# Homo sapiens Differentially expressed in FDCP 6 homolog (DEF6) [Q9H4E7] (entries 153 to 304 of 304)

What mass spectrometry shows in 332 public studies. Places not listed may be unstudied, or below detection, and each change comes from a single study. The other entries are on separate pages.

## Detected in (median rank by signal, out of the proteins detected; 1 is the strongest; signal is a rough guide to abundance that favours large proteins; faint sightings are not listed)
  T47D cells | no. 3000 of 5800 (2 studies, 2100 to 3900)
  KM12L4a cells | no. 3000 of 5600 (1 study)
  HaCaT cells (Homo sapiens with Human alphaherpesvirus 1) | no. 3300 of 6600 (1 study)
  mature monocyte-derived dendritic cells | no. 2500 of 3800 (1 study)
  HMy2.C1R cells | no. 3600 of 7700 (1 study)
  pancreatic islets | no. 2900 of 4700 (1 study)
  pancreatic tumor | no. 3700 of 7600 (3 studies, 910 to 3700)
  HepG2 cells | no. 3700 of 7500 (4 studies, 2100 to 6400)
  colon | no. 2800 of 4300 (1 study)
  LS174T cells | no. 3300 of 6000 (1 study)
  ovarian clear cell carcinoma cells | no. 3400 of 6100 (1 study)
  MCF-7 cells | no. 3800 of 7400 (9 studies, middle half 2700 to 4800)
  SW1463 cells | no. 4000 of 8600 (1 study)
  HEL cells | no. 3200 of 5500 (1 study)
  A431 cells | no. 3900 of 7900 (1 study)
  JeKo-1 cells | no. 3300 of 5500 (1 study)
  ovarian tumor | no. 3900 of 7300 (1 study)
  LS1034 cells | no. 4100 of 7900 (1 study)
  SW1990 cells | no. 3800 of 7000 (1 study)
  AMO-1 cells | no. 3400 of 5300 (1 study)
  HaCaT cells | no. 4300 of 8400 (3 studies, 3500 to 4400)
  BT-549 cells | no. 3200 of 4800 (1 study)
  placenta barrier model | no. 3900 of 7000 (1 study)
  skin | no. 3400 of 5300 (2 studies, 3200 to 3600)
  OVCAR-3 cells | no. 4500 of 8700 (2 studies, 2700 to 6200)
  urothelial cells | no. 4200 of 7500 (1 study)
  colon mucosa | no. 3400 of 4900 (1 study)
  Calu-3 cells (Homo sapiens with Severe acute respiratory syndrome coronavirus 2) | no. 4200 of 7400 (1 study)
  H460 cells | no. 3900 of 6500 (1 study)
  colon organoids | no. 4200 of 7500 (1 study)
  vertebra bone marrow | no. 3600 of 5400 (1 study)
  22Rv1 cells | no. 4200 of 7300 (1 study)
  urothelial cells (Homo sapiens with BK polyomavirus) | no. 4300 of 7500 (1 study)
  NCI-H1975 cells | no. 4500 of 7900 (1 study)
  intestinal epithelial cell monolayers | no. 3700 of 5500 (1 study)
  COR-L24 cells | no. 4700 of 8500 (1 study)
  trophectoderm-like cells | no. 4800 of 8600 (1 study)
  embryoid bodies | no. 5000 of 9500 (1 study)
  A375 cells | no. 4900 of 9000 (1 study)
  HEK293T cells | no. 4800 of 8500 (2 studies, 4000 to 5600)
  colorectal tumor | no. 4700 of 8000 (2 studies, 4300 to 5100)
  PC-3 cells | no. 4600 of 7500 (4 studies, 3900 to 5100)
  LNCaP AI cells | no. 4400 of 6700 (1 study)
  MAST109 cells | no. 5000 of 8700 (1 study)
  SW620 cells | no. 4600 of 7200 (2 studies, 4400 to 4800)
  cultured cancer cells | no. 4900 of 8300 (1 study)
  HT-29 cells | no. 4700 of 7500 (3 studies, 2900 to 6100)
  KYSE-270 cells | no. 4900 of 8300 (1 study)
  HEK293 cells | no. 5200 of 8900 (3 studies, 4400 to 7500)
  skin tumor | no. 4400 of 6500 (1 study)
  H441 cells | no. 4900 of 7700 (2 studies, 4700 to 5100)
  Ishikawa cells | no. 4600 of 6800 (1 study)
  colon goblet cells | no. 4600 of 6800 (1 study)
  glioblastoma | no. 5100 of 8300 (2 studies, 4400 to 5800)
  KM12C cells | no. 4600 of 6800 (1 study)
  transplanted colon organoids | no. 4600 of 6700 (1 study)
  T-REx-293 cells | no. 5300 of 8900 (1 study)
  LM2 cells | no. 4900 of 7400 (1 study)
  DAOY cells | no. 4700 of 7000 (1 study)
  iPSC-derived cardiac cells | no. 4700 of 6800 (1 study)
  liver metastasis | no. 4800 of 7000 (1 study)
  HT-1080 cells | no. 5400 of 8900 (1 study)
  BT-474 cells | no. 5000 of 7300 (2 studies, 3200 to 6800)
  iPSC-derived cardiomyocytes | no. 5400 of 8500 (2 studies, 4100 to 6800)
  KCNR cells | no. 5500 of 8700 (1 study)
  foreskin fibroblasts | no. 5700 of 8800 (1 study)
  LNCaP cells | no. 5700 of 8800 (1 study)
  SW480 cells | no. 5500 of 7900 (3 studies, 4500 to 6300)
  mammary xenograft tumor (Homo sapiens with Mus musculus) | no. 5600 of 8100 (1 study)
  Mast97 cells | no. 6000 of 8700 (1 study)
  PSN1 cells | no. 6100 of 8900 (1 study)
  embryonic stem cells | no. 6100 of 8900 (1 study)
  NCI-H660 cells | no. 6600 of 9500 (1 study)
  MDA-MB-468 cells | no. 7300 of 11000 (1 study)

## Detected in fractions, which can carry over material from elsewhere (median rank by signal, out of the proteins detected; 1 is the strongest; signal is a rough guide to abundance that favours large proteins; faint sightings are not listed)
  plasma cells, cell surface | no. 240 of 3500 (1 study)
  MOLM-14 cells, extracellular vesicles | no. 330 of 2800 (1 study)
  CD4+ T cells, extracellular vesicles | no. 220 of 1000 (1 study)
  primary NK cells, extracellular vesicles | no. 300 of 1700 (1 study)
  A3.01 cells, extracellular vesicles | no. 210 of 770 (1 study)
  KE-37 cells, centrosomes | no. 470 of 3000 (1 study)
  regulatory T cells, extracellular vesicles | no. 250 of 840 (1 study)
  Jurkat cells, extracellular vesicles | no. 680 of 4100 (2 studies, 340 to 1000)
  U937 cells, culture medium | no. 530 of 2100 (1 study)

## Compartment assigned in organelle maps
  nucleus, including nucleolus | NCI-H322 cells
  plasma membrane | U251 cells

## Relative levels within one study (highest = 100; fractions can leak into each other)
  haematopoietic and lymphoid cancer cell lines 100, esophagus cancer cell lines 47, breast cancer cell lines 41, upper aerodigestive tract cancer cell lines 37, down to central nervous system cancer cell lines 14
  HCC70 cells 100, HCC1937 cells 70, MCF7 cells 66, LCC2 cells 62, down to HCC1187 cells 32
  T47D cells 100, HCC1143 cells 98, HCC1419 cells 90, CAL-51 cells 66, down to MDA-MB-157 cells 40
  Kupffer cells 100
  RKO cells 100, HT-29 cells 35, induced pluripotent stem cells 29
  KG-1 cells 100, THP-1 cells 98, OCI-AML2 cells 90, MOLM-13 cells 86, down to OCI-AML3 cells 29
  TALL-104 cells 100, PEER cells 96, BE-13 cells 90, COG-LL-332h cells 83, down to MN-60 cells 25
  Jurkat cells 100, CAL-33 cells 49, HEK293T cells 9, SK-N-AS cells 8
  Jurkat cells 100, K562 cells 36, A431 cells 19, NCI-H1975 cells 14, down to MCF7 cells 5

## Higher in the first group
  chronically stimulated human primary CD8+ T cells expanded in culture | TWS119 (7 µmol/L) vs DMSO | 1.6-fold (n=3)
  FACS-sorted erythroid cells from in vitro differentiation of human CD34+ hematopoietic stem and progenitor cells | polychromatophilic stage vs late basophilic stage | 3.8-fold (n=4)
  human induced pluripotent stem cells differentiated into keratinocytes in culture | day 17 of differentiation vs day 0 | 2.3-fold (n=5)
  lung tissue of non-small cell lung cancer patients | lung tumor vs normal tumor-adjacent tissue | 1.6-fold (n=25)
  human SEM B-cell acute lymphoblastic leukemia cells carrying an auxin-inducible degron on CTCF | CTCF degradation by IAA (48 h) vs untreated | 1.3-fold (n=3)
  sonicate fluid from arthroplasty components removed at revision surgery from people | periprosthetic joint infection vs non-infectious arthroplasty failure | 5.7-fold (n=24)
  human SW620 colorectal adenocarcinoma cells vs human SW480 colorectal adenocarcinoma cells | SW620 vs SW480 cells | 1.7-fold (n=3)
  human thymus tissue | type B3 thymoma vs type A thymoma | quantified only in thymoma B3 (n=5)

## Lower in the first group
  primary B cells isolated from human peripheral blood and cultured | EBV infection (2 days) vs uninfected | 1.5-fold (n=3)
  primary B cells isolated from human peripheral blood and cultured | EBV infection (4 days) vs uninfected | 1.6-fold (n=3)
  primary B cells isolated from human peripheral blood and cultured | EBV infection (7 days) vs uninfected | 1.5-fold (n=3)
  primary B cells isolated from human peripheral blood and cultured | EBV infection (14 days) vs uninfected | 1.6-fold (n=3)
  primary B cells isolated from human peripheral blood and cultured | EBV infection (28 days) vs uninfected | 1.7-fold (n=3)
  primary chronic lymphocytic leukemia B cells from peripheral blood of patients, cultured ex vivo | 96 h after BCR stimulation vs before stimulation | 1.6-fold (n=6)
  embryoid bodies differentiated from human hi12 iPSCs vs human hi12 induced pluripotent stem cells | embryoid bodies vs iPSCs | 1.8-fold (n=3)
  human HEK293T cells | MG132 vs DMSO in cysteine-free medium | 1.5-fold (n=4)
  human HT-1080 fibrosarcoma cells | RSL3 vs vehicle (DMSO) | 1.3-fold (n=3)
  human hiPSC-derived Ngn2-induced neurons vs human hiPSCs | Ngn2-induced neurons (18 days) vs hiPSCs | 11-fold (n=2)
  H9 human embryonic stem cells differentiating into induced neurons by NGN2 induction | day 6 vs day 0 of neuronal differentiation | 2.4-fold (n=2)
  H9 human embryonic stem cells differentiating into induced neurons by NGN2 induction | day 8 vs day 0 of neuronal differentiation | 2.5-fold (n=2)
  H9 human embryonic stem cells differentiating into induced neurons by NGN2 induction | day 10 vs day 0 of neuronal differentiation | 3.8-fold (n=2)
  H9 human embryonic stem cells differentiating into induced neurons by NGN2 induction | day 12 vs day 0 of neuronal differentiation | 4.6-fold (n=2)
  human iPSC-derived cells carrying doxycycline-inducible NGN2, cultured feeder-free | day 7 of neuronal induction vs undifferentiated iPSCs | quantified only in iPSC (n=3)
  human iPSC-derived cells carrying doxycycline-inducible NGN2, cultured feeder-free | day 14 of neuronal induction vs undifferentiated iPSCs | quantified only in iPSC (n=3)
  human KOLF2.1J iPSCs differentiated into neurons in culture | day 3 of neuronal differentiation vs undifferentiated iPSCs | 2.3-fold (n=5)
  human K029A melanoma cells | chronic BRAF-inhibitor resistant vs parental, both DMSO-treated | 6.4-fold (n=3)
  human K562 chronic myeloid leukemia cells and their imatinib-resistant derivative ImR | imatinib-resistant ImR vs parental K562, both drug-free | 1.8-fold (n=4)
  monocyte-derived myeloid cells from healthy human blood donors vs monocytes from healthy human blood donors | M1 macrophages vs monocytes | 4-fold (n=3)
  monocyte-derived myeloid cells from healthy human blood donors vs monocytes from healthy human blood donors | M2 macrophages vs monocytes | 3.3-fold (n=3)
  human MDA-MB-231 breast cancer cells | palbociclib (7 days) vs DMSO, in serum-containing medium | 1.7-fold (n=2)
  human MDA-MB-231 breast cancer cells | palbociclib (7 days) vs DMSO, serum-free medium for the last 24 h | 1.7-fold (n=3)
  extracellular vesicles secreted by human MOLM-14 acute myeloid leukemia cells | 100 nM crenolanib vs DMSO control | 2-fold (n=3)
  extracellular vesicles secreted by human MOLM-14 acute myeloid leukemia cells | 10 nM crenolanib plus 50 nM HPI-1 vs DMSO control | 1.7-fold (n=3)
  in vitro polarized macrophages derived from blood monocytes of healthy donors | M1 polarization (LPS + IFN-gamma) vs M2 polarization (IL-4 + IL-13) | 2-fold (n=3)
  human pluripotent stem cells differentiating into cerebral organoids | 8 days vs 0 min of differentiation | 1.7-fold (n=4)
  in vitro stimulated primary human T cells | chronic vs acute stimulation at day 6 | 1.8-fold (n=3)
  in vitro stimulated primary human T cells | chronic vs acute stimulation at day 8 | 2-fold (n=3)
  PMA-differentiated human THP-1 macrophages vs human THP-1 cells | PMA-differentiated M0 macrophages vs undifferentiated THP-1 monocytes | 2.2-fold (n=3)

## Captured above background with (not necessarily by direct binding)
  anti-GFP pull-downs from human HEK293T cells transiently expressing GFP-fusion proteins | GFP-TRIB3 N-terminal deletion pull-down vs GFP alone | 7-fold (n=3)
  immunoprecipitates from human JJN3 myeloma cells | anti-DCAF1 pull-down vs IgG pull-down, VPR08 (300)-treated cells | 2-fold (n=3)
  nuclear extract pull-downs from human MV4-11 cells expressing doxycycline-induced Menin-GFP | Menin-GFP pull-down vs control agarose beads, VTP-50469 treated cells | quantified only in VTP Menin-GFP (n=3)

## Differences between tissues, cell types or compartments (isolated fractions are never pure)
  Homo sapiens CD4+ T cells | nucleus vs cytosol, resting cells | 2.3-fold lower (n=3)
  Homo sapiens CD4+ T cells | membrane/organelle fraction vs cytosol, resting cells | 1.4-fold lower (n=3)
  Homo sapiens | CD8+ T cells vs B cells | 4-fold higher (n=4)
  Homo sapiens | monocytes vs CD8+ T cells | 1.8-fold lower (n=4)
  Homo sapiens | RKO cells vs iPSCs | 3.4-fold higher (n=3)

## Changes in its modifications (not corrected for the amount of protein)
  S580 phosphorylation (Q9H4E7): human BL-2 Burkitt lymphoma cells | 30 min anti-IgM stimulation vs unstimulated, both with DMSO solvent | 1.7-fold lower (n=2)
  S590 phosphorylation (Q9H4E7): washed blood platelets from healthy adult volunteers | CRP-XL (10 µg/ml, 5 min) vs resting | 1.7-fold higher (n=5)
  S590 phosphorylation (Q9H4E7): human Jurkat T cells | activation for 15 min vs unstimulated | 2.7-fold higher (n=3)
  S590 phosphorylation (Q9H4E7): human Jurkat T cells | activation for 6 h vs unstimulated | 2.2-fold higher (n=3)
  S590 phosphorylation (Q9H4E7): human Jurkat T cells | activation for 18 h vs unstimulated | 3.8-fold higher (n=3)
  S597 phosphorylation (Q9H4E7): human HaCaT cells | 10% serum (10 min) vs untreated | 2.4-fold lower (n=4)
  S597 phosphorylation (Q9H4E7): human OVCAR5 ovarian cancer cells | cisplatin for 24 h vs untreated, V5-CT45 cells | 2.1-fold higher (n=4)
  S597 phosphorylation (Q9H4E7): human SW837 colorectal cancer cells | MRTX1257 (24 h) vs DMSO | 1.4-fold higher (n=4)
  T595 phosphorylation (Q9H4E7): washed blood platelets from healthy adult volunteers | CRP-XL (10 µg/ml, 5 min) vs resting | 2.4-fold lower (n=5)
  T595 phosphorylation (Q9H4E7): human SW837 colorectal cancer cells | MRTX1257 (24 h) vs DMSO | 1.4-fold higher (n=4)
  T595 and/or S597 phosphorylation (Q9H4E7): human BL-2 Burkitt lymphoma cells | 30 min anti-IgM stimulation vs unstimulated, both with DMSO solvent | 1.5-fold lower (n=2)
  T595 and/or S600 phosphorylation (Q9H4E7): human OVCAR-8 ovarian cancer cells | brigatinib (2.5 µM, 24 h) vs untreated | 1.8-fold higher (n=3)